# Trypanosoma cruzi Co-chaperone protein P23 (C4B63_2g235)

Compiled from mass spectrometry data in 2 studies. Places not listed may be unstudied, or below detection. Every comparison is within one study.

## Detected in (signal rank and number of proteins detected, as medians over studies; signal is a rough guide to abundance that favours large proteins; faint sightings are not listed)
• cultured cells  #170 of 3200 (1 study)
• cultured cells (Trypanosoma cruzi with Rattus norvegicus)  #210 of 3100 (1 study)

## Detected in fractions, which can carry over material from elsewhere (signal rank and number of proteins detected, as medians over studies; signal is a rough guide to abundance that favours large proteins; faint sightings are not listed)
• cultured cells, soluble fraction  #290 of 2000 (1 study)

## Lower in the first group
• metacyclic trypomastigotes vs epimastigotes, in Trypanosoma cruzi Sylvio X10 metacyclic trypomastigotes purified from culture vs Trypanosoma cruzi Sylvio X10 epimastigotes from axenic culture: 1.6× (n=4)